**RPS5, 40S ribosomal protein S5 in Sus scrofa [F2Z5E6]**

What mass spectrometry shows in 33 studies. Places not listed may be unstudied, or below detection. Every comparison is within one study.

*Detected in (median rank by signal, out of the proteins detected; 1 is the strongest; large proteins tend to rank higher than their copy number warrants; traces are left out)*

  pancreas: rank 120 of 6500 (2 studies, 90 to 150)
  pancreatic ductal organoids: rank 200 of 8300 (1 study)
  IPEC-J2 cells (Sus scrofa with Salmonella enterica): rank 120 of 2100 (1 study)
  jejunum (Sus scrofa domesticus with Porcine epidemic diarrhea virus): rank 95 of 1300 (1 study)
  IPEC-J2 cells: rank 140 of 2000 (1 study)
  cecum: rank 220 of 3500 (1 study)
  jejunum: rank 140 of 1300 (1 study)
  jejunum: rank 280 of 3500 (1 study)
  ileum: rank 280 of 3300 (1 study)
  breast: rank 300 of 2200 (1 study)
  duodenum: rank 400 of 3500 (1 study)
  left atrium: rank 530 of 5200 (1 study)
  distal colon: rank 420 of 3200 (1 study)
  proximal colon: rank 460 of 3500 (1 study)
  right atrium: rank 570 of 5200 (1 study)
  liver: rank 490 of 3700 (2 studies, 460 to 510)
  left ventricle: rank 590 of 5000 (1 study)
  right ventricle: rank 600 of 5000 (1 study)
  heart: rank 330 of 1400 (1 study)
  peripheral blood mononuclear cells: rank 510 of 2800 (1 study)
  longissimus dorsi muscle: rank 710 of 5100 (1 study)
  pituitary gland: rank 810 of 6400 (1 study)
  bladder urothelium: rank 230 of 490 (1 study)
  heart: rank 570 of 2400 (1 study)
  heart left ventricle: rank 610 of 2400 (2 studies, 340 to 890)
  lung: rank 820 of 4200 (2 studies, 510 to 1100)
  airway leukocytes: rank 680 of 2400 (1 study)
  stomach fundus: rank 680 of 2400 (1 study)
  lung lower lobe: rank 860 of 3200 (1 study)
  lung upper lobe: rank 890 of 2900 (1 study)
  fermented sausage (Sus scrofa with Lactococcus lactis): rank 760 of 1900 (1 study)
  kidney: rank 1100 of 3300 (1 study)
  skeletal muscle: rank 1100 of 3000 (1 study)
  lung: rank 1400 of 4600 (1 study)
  stomach pylorus: rank 1100 of 3000 (1 study)
  caudate nucleus: rank 1600 of 5100 (1 study)
  granulosa cells: rank 1600 of 4300 (1 study)
  cerebral cortex: rank 1600 of 4600 (1 study)
  oocytes: rank 1100 of 1700 (1 study)
  artery: rank 1200 of 2100 (1 study)
  anterior pituitary cells: rank 2600 of 6400 (1 study)
  endometrium: rank 3000 of 5100 (1 study)

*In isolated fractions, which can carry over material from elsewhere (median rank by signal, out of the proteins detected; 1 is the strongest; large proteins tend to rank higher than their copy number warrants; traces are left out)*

  liver, microsomes: rank 23 of 1600 (1 study)
  liver, microsomes: rank 150 of 1800 (1 study)
  small intestine, extracellular matrix: rank 110 of 700 (1 study)
  small intestine, decellularized extracellular matrix: rank 160 of 730 (1 study)

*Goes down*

  cytosolic fraction of kidney from weaned piglets; antioxidant supplementation vs none, both on mycotoxin-contaminated diet: 1.6× (n=4)